Title: DENND4B – DENN domain containing 4B in Sus scrofa

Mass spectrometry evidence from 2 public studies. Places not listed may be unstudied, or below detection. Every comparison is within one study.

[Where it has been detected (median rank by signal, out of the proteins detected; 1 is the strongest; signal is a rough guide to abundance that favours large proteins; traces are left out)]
* pituitary gland; rank 3100 of 6400 (1 study)
* caudate nucleus; rank 2800 of 5100 (1 study)
* cerebral cortex; rank 3100 of 4600 (1 study)